5'-nucleotidase (veil) in Drosophila melanogaster

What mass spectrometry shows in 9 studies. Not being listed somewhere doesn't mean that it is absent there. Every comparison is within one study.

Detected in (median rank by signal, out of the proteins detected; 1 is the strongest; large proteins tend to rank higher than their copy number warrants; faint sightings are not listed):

midgut  no. 590 of 1400 (3 studies, 250 to 800)
larva  no. 1400 of 5100 (2 studies, 860 to 2000)
whole body  no. 1800 of 4900 (2 studies, 1700 to 1800)
prepupa  no. 2800 of 6900 (1 study)
testis  no. 2600 of 5700 (1 study)

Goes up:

fat body of third instar Drosophila melanogaster larvae | POLγ exonuclease-deficient mtDNA mutator vs tamas wild-type control | 2.1x (n=4)
whole third instar Drosophila melanogaster larvae | heterozygous tim14 mutation vs mtDNA mutator alone | 1.6x (n=4)

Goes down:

dissected guts of adult male Drosophila melanogaster | P. entomophila infection (6 h) vs uninfected | 2.2x (n=5)
dissected guts of adult male Drosophila melanogaster | P. entomophila infection (16 h) vs uninfected | 2.8x (n=5)
dissected guts of adult female Drosophila melanogaster | P. entomophila infection (16 h) vs uninfected | 5.4x (n=5)
midguts of w1118 Drosophila melanogaster animals | 0 h RPF vs -4 h RPF | 1.8x (n=4)